# UBAC2 Ubiquitin-associated domain-containing protein 2 in Homo sapiens (entries 1 to 211 of 423)

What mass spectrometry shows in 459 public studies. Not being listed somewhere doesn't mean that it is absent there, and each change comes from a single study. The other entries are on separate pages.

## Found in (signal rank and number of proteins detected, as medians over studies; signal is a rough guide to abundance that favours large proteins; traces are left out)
  iPSC-derived dopaminergic neurons; rank 1300 of 8800 (1 study)
  HEL cells; rank 1100 of 5500 (1 study)
  jejunal enteroids; rank 1300 of 6700 (1 study)
  iPSC-derived macrophages; rank 1600 of 9100 (1 study)
  LS174T cells; rank 1300 of 6000 (1 study)
  prostate cancer cells; rank 1500 of 7100 (3 studies, 950 to 3000)
  low-grade serous ovarian cancer cells; rank 1100 of 3400 (1 study)
  SNU-387 cells; rank 1600 of 6300 (2 studies, 950 to 2200)
  Capan-2 cells; rank 1400 of 4900 (1 study)
  D283 Med cells; rank 2100 of 9600 (1 study)
  placenta barrier model; rank 1900 of 7000 (1 study)
  MKN45 cells; rank 1200 of 2400 (1 study)
  skin organoid epidermis; rank 2100 of 7100 (1 study)
  KM12SM cells; rank 2000 of 6700 (1 study)
  K029A cells; rank 2000 of 6300 (1 study)
  pancreatic cancer cells; rank 1900 of 5900 (2 studies, 1600 to 2300)
  intestine; rank 1300 of 2600 (1 study)
  SW620 cells; rank 2100 of 6700 (4 studies, 1500 to 4200)
  jejunal enterocytes; rank 2100 of 6200 (1 study)
  OE19 cells; rank 1500 of 3200 (1 study)
  colon organoids; rank 2400 of 7500 (1 study)
  RMG-1 cells; rank 1400 of 2500 (1 study)
  DAOY cells; rank 2300 of 7000 (1 study)
  myotubes; rank 2000 of 4800 (1 study)
  AGS cells; rank 2100 of 5200 (2 studies, 2000 to 2200)
  CD8+ CAR-T cells; rank 2300 of 6400 (1 study)
  QBI-293 cells; rank 2400 of 7000 (1 study)
  LPS141 cells; rank 2400 of 6600 (1 study)
  glioblastoma stem cells; rank 1400 of 2500 (1 study)
  bladder cancer cell lines; rank 2000 of 4900 (1 study)
  hepatic stellate cells; rank 2400 of 6400 (1 study)
  MDA-MB-468 cells; rank 2400 of 6200 (4 studies, 1900 to 2600)
  trophoblast stem cells; rank 2200 of 5200 (2 studies, 1900 to 2400)
  HPNE cells; rank 2100 of 4900 (1 study)
  glioblastoma primary cells; rank 1700 of 3200 (1 study)
  diffuse intrinsic pontine glioma cells; rank 1800 of 3300 (1 study)
  HT-1080 cells; rank 2800 of 8500 (2 studies, 2800 to 2900)
  HCT-15 cells; rank 2300 of 5400 (1 study)
  jejunal mucosa; rank 2500 of 6400 (1 study)
  KM12C cells; rank 2700 of 6800 (1 study)
  HPAC cells; rank 2600 of 6100 (1 study)
  OCI-Ly1 cells; rank 2900 of 7900 (1 study)
  SW480 cells; rank 2800 of 7400 (6 studies, 2100 to 4400)
  HPAF-II cells; rank 2300 of 4900 (1 study)
  enteroids; rank 2700 of 6300 (1 study)
  Calu-3 cells; rank 2900 of 7400 (2 studies, 2300 to 3500)
  LS180 cells; rank 3500 of 11000 (1 study)
  THP-1 cells; rank 2400 of 5200 (10 studies, middle half 2000 to 3500)
  Flp-In T-REx 293 cells; rank 3100 of 8300 (1 study)
  embryonic stem cells; rank 2900 of 7100 (6 studies, 1700 to 4400)
  JJN-3 cells; rank 3100 of 8400 (1 study)
  coronary artery endothelial cells; rank 2400 of 4800 (1 study)
  esophagus; rank 2600 of 5800 (3 studies, 2100 to 3500)
  A673 cells; rank 2700 of 6300 (1 study)
  organotypic epidermis; rank 2800 of 6700 (1 study)
  1321N1 cells; rank 3600 of 11000 (1 study)
  N/TERT-1 keratinocytes; rank 2900 of 6900 (1 study)
  MM6 cells; rank 2700 of 5900 (1 study)
  SNU-C5 cells (Homo sapiens with Escherichia coli); rank 3400 of 9100 (1 study)
  induced pluripotent stem cells; rank 3100 of 7700 (12 studies, middle half 2700 to 3400)
  A431 cells; rank 3200 of 7900 (3 studies, 2700 to 3600)
  SK-N-BE(2) cells; rank 3100 of 7600 (1 study)
  HT-29 cells; rank 3300 of 8300 (4 studies, 1200 to 4600)
  keratinocytes; rank 2300 of 4300 (1 study)
  HL-60 cells; rank 2700 of 5500 (4 studies, 1900 to 3900)
  trophectoderm-like cells; rank 3300 of 8600 (1 study)
  iPSC-derived neural cells; rank 3300 of 8300 (1 study)
  DLD-1 cells; rank 3200 of 7800 (4 studies, 2700 to 4300)
  T cells; rank 2300 of 4000 (1 study)
  neuroepithelial stem cells; rank 2100 of 3200 (1 study)
  iPSC-derived midbrain progenitor cells; rank 3000 of 6700 (1 study)
  differentiated neurons; rank 2100 of 3200 (1 study)
  Caco-2 cells; rank 2900 of 6300 (2 studies, 2100 to 3700)
  mesangial cells; rank 3100 of 6800 (1 study)
  A549 cells (Homo sapiens with Human adenovirus C serotype 5); rank 2800 of 5600 (1 study)
  breast tumor; rank 2500 of 4600 (3 studies, 1600 to 3900)
  DU145 cells; rank 2900 of 6200 (2 studies, 2300 to 3600)
  SNU-C5 cells; rank 3300 of 8000 (1 study)
  cultured breast cell line; rank 3100 of 6900 (1 study)
  MDA-MB-415 cells; rank 2400 of 4000 (1 study)
  LS1034 cells; rank 3300 of 7900 (1 study)
  iPSC-derived endothelial cells; rank 3100 of 6700 (1 study)
  A549 cells (Homo sapiens with Influenza A virus); rank 3500 of 8600 (3 studies, 2600 to 4500)
  Mono-Mac-6 cells; rank 3000 of 6000 (1 study)
  iPSC-derived cardiomyocytes; rank 3000 of 6200 (3 studies, 2000 to 3900)
  colon goblet cells; rank 3200 of 6800 (1 study)
  sperm; rank 3200 of 6800 (2 studies, 2800 to 3500)
  NCI-H660 cells; rank 3700 of 9500 (1 study)
  urothelial tumoroids; rank 2400 of 3800 (1 study)
  hepatocytes; rank 2800 of 5100 (3 studies, 2300 to 3200)
  CD4+ T cells; rank 3400 of 7700 (2 studies, 2100 to 4700)
  SW1463 cells; rank 3600 of 8600 (1 study)
  astrocytes; rank 2900 of 5600 (1 study)
  SK-MEL-28 cells; rank 4100 of 11000 (1 study)
  BE(2)-C cells; rank 3400 of 7400 (1 study)
  MM1 cells; rank 3000 of 5900 (1 study)
  HepG2 cells; rank 3400 of 7200 (15 studies, middle half 2700 to 4000)
  neural progenitor cells; rank 3200 of 6500 (2 studies, 2800 to 3600)
  Huh7 cells (Homo sapiens with MERS coronavirus); rank 3300 of 6900 (1 study)
  OVSAHO cells; rank 2800 of 5000 (1 study)
  ChiPS4 cells; rank 2500 of 3900 (1 study)
  neural stem cells; rank 3700 of 8400 (2 studies, 3400 to 3900)
  HCC1937 cells; rank 2600 of 4100 (1 study)
  MCF10A cells; rank 3400 of 7200 (5 studies, 2200 to 4600)
  BT-20 cells; rank 3100 of 6000 (2 studies, 1800 to 4500)
  astrocytes (Homo sapiens with Severe acute respiratory syndrome coronavirus 2); rank 3000 of 5600 (1 study)
  NT2-D1 cells; rank 2800 of 4800 (1 study)
  hESC-derived organoids; rank 3500 of 7200 (1 study)
  stem cell-derived cerebral organoids; rank 3100 of 5600 (1 study)
  MIA PaCa-2 cells; rank 3400 of 6800 (5 studies, 2200 to 4300)
  AML cells; rank 3300 of 6300 (2 studies, 2400 to 4200)
  LNCaP AI cells; rank 3400 of 6700 (1 study)
  SUM159PT cells; rank 3100 of 5600 (2 studies, 3000 to 3100)
  A549 cells (Homo sapiens with Simian adenovirus Y25 with Severe acute respiratory syndrome coronavirus 2); rank 3300 of 6400 (1 study)
  astrocytes (Homo sapiens with Human immunodeficiency virus 1 with Severe acute respiratory syndrome coronavirus 2); rank 3100 of 5600 (1 study)
  KM12 cells; rank 3400 of 6700 (1 study)
  SK-BR-3 cells; rank 3100 of 5700 (2 studies, 3100 to 3200)
  T47D cells; rank 3200 of 5900 (3 studies, 2800 to 4200)
  SH-SY5Y cells; rank 3800 of 8000 (10 studies, middle half 3600 to 4600)
  BT-474 cells; rank 3700 of 7700 (2 studies, 3500 to 3900)
  urothelial tumor cells; rank 2600 of 3700 (1 study)
  HCT116 cells; rank 3500 of 6700 (13 studies, middle half 3000 to 3700)
  HSMM-C3 cells; rank 2700 of 4100 (1 study)
  iPSC-derived neurons; rank 3800 of 8100 (3 studies, 3100 to 4100)
  naive pluripotent stem cells; rank 2800 of 4300 (1 study)
  HAP1 cells; rank 3600 of 7100 (7 studies, 2200 to 5200)
  SaOS-2 cells; rank 3100 of 5400 (2 studies, 1600 to 4600)
  SK-N-BE(2)-C cells; rank 2900 of 4700 (1 study)
  HEK293 cells; rank 3600 of 7100 (22 studies, middle half 3000 to 4300)
  SEM cells; rank 3800 of 8100 (1 study)
  HEK293T cells; rank 3400 of 6300 (21 studies, middle half 2400 to 4000)
  HaCaT cells; rank 4000 of 9000 (2 studies, 3900 to 4200)
  VL-17A cells; rank 3300 of 6100 (1 study)
  Huh7 cells (Homo sapiens with Severe acute respiratory syndrome coronavirus 2); rank 3700 of 7600 (1 study)
  THP-1 macrophages; rank 3200 of 5500 (4 studies, 1800 to 3900)
  gastric cancer cell lines; rank 3700 of 7500 (1 study)
  LM3 cells; rank 3100 of 5300 (1 study)
  NB1 cells; rank 3900 of 8300 (2 studies, 3300 to 4500)
  HFF-1 cells (Homo sapiens with Human betaherpesvirus 5); rank 3100 of 5100 (1 study)
  endothelial colony forming cells; rank 3900 of 8300 (1 study)
  ML-2 cells; rank 3300 of 5800 (1 study)
  Hep3B2.1-7 cells; rank 3500 of 6600 (1 study)
  T-REx-293 cells; rank 3600 of 7100 (2 studies, 3200 to 4100)
  A549-hACE2 cells; rank 3600 of 6700 (1 study)
  kidney; rank 3500 of 6400 (1 study)
  low-grade serous ovarian carcinoma cell lines; rank 3200 of 5500 (1 study)
  A549-ACE2 cells; rank 3500 of 6300 (1 study)
  MOLM-13 cells; rank 3300 of 5800 (3 studies, 1900 to 3900)
  Huh7 cells; rank 3800 of 7400 (9 studies, middle half 3500 to 4700)
  induced hepatocytes; rank 3400 of 5900 (1 study)
  Calu-3 cells (Homo sapiens with Severe acute respiratory syndrome coronavirus 2); rank 3800 of 7400 (3 studies, 2400 to 5100)
  PL-21 cells; rank 3300 of 5700 (1 study)
  NCI-H292 cells; rank 3400 of 6000 (1 study)
  glioma stem cells; rank 4100 of 8500 (2 studies, 3800 to 4400)
  proximal tubular epithelial cells; rank 3500 of 6400 (1 study)
  RD cells; rank 3900 of 7700 (2 studies, 3400 to 4400)
  cultured cancer cells; rank 4100 of 8300 (1 study)
  22Rv1 cells; rank 3500 of 6300 (4 studies, 2200 to 3800)
  SK-MEL-2 cells; rank 4000 of 8000 (1 study)
  A549-hACE2 cells (Homo sapiens with Severe acute respiratory syndrome coronavirus 2); rank 3600 of 6700 (1 study)
  peripheral blood AML blasts; rank 3300 of 5500 (1 study)
  melanoma cells; rank 3800 of 7400 (1 study)
  2-cell embryo; rank 3500 of 6100 (1 study)
  UM-UC-3 cells; rank 3200 of 5200 (1 study)
  A549 cells; rank 3800 of 7300 (15 studies, middle half 2900 to 4000)
  A549-ACE2 cells (Homo sapiens with Severe acute respiratory syndrome coronavirus 2); rank 3300 of 5500 (2 studies, 3100 to 3600)
  293T cells; rank 3900 of 7600 (1 study)
  blood outgrowth endothelial cells; rank 4100 of 8300 (1 study)
  pericytes; rank 3600 of 6500 (1 study)
  EGI-1 cells; rank 3400 of 5800 (1 study)
  brain endothelial cells; rank 4200 of 8500 (1 study)
  Hs 578T cells; rank 3400 of 5800 (1 study)
  MDA-MB-231-LM2 cells; rank 3400 of 5600 (1 study)
  Caco-2 cells (Homo sapiens with Severe acute respiratory syndrome coronavirus 2); rank 3300 of 5200 (3 studies, 2800 to 3700)
  293T cells (Homo sapiens with Severe acute respiratory syndrome coronavirus 2); rank 4000 of 7600 (1 study)
  pluripotent stem cells; rank 3400 of 5600 (1 study)
  A375 cells; rank 4100 of 8000 (3 studies, 3400 to 5400)
  MV4-11 cells; rank 3900 of 7400 (3 studies, 3300 to 4600)
  patient-derived tumoroids; rank 3700 of 6600 (1 study)
  induced neurons; rank 4000 of 7600 (3 studies, 3600 to 4600)
  iPSC-derived cardiac cells; rank 3800 of 6800 (1 study)
  NCI-H2030 cells; rank 3600 of 6200 (1 study)
  Jurkat cells; rank 4000 of 7500 (8 studies, middle half 3100 to 4200)
  BT-549 cells; rank 3900 of 7200 (2 studies, 3700 to 4200)
  metastatic pancreatic ductal adenocarcinoma tumor; rank 3900 of 7000 (1 study)
  granulosa cells; rank 3300 of 5200 (2 studies, 3000 to 3600)
  PLB-985 cells; rank 3600 of 5900 (1 study)
  colorectal tumor; rank 4200 of 8000 (2 studies, 4100 to 4200)
  SIG-M5 cells; rank 3600 of 5800 (1 study)
  NALM-6 cells; rank 4200 of 8100 (1 study)
  aortic endothelial cells; rank 4300 of 8600 (1 study)
  WM239A cells; rank 4000 of 7200 (1 study)
  MDA-MB-231 cells; rank 3900 of 7000 (7 studies, 2300 to 5900)
  liver endothelial cells; rank 4300 of 8400 (1 study)
  A-498 cells; rank 4000 of 7400 (1 study)
  fibroblasts; rank 4100 of 7600 (1 study)
  KYSE-270 cells; rank 4300 of 8300 (1 study)
  LNCaP cells; rank 3800 of 6400 (4 studies, 2500 to 4300)
  lentoid bodies; rank 4400 of 8700 (1 study)
  iPSC-derived astrocytes; rank 3900 of 6900 (3 studies, 2700 to 4100)
  SK-MEL-147 cells; rank 4200 of 8000 (1 study)
  A549-ACE2 cells (Homo sapiens with Severe acute respiratory syndrome-related coronavirus); rank 3300 of 4800 (1 study)
  pericytes (Homo sapiens with Human immunodeficiency virus 1 with Severe acute respiratory syndrome coronavirus 2); rank 3800 of 6500 (1 study)
  tumor pericytes; rank 3500 of 5600 (1 study)
  HMC3 cells; rank 4300 of 8100 (2 studies, 4000 to 4500)
  dermal fibroblasts; rank 3600 of 5800 (5 studies, 710 to 4400)
  intestinal organoid monolayers (Homo sapiens with microbial community); rank 3800 of 6300 (1 study)
  bile duct; rank 3200 of 4600 (1 study)
  U-937 cells; rank 3800 of 6400 (3 studies, 3700 to 3900)
  CD4+ CAR-T cells; rank 3400 of 5100 (1 study)
  intestinal epithelial cell monolayers; rank 3500 of 5500 (1 study)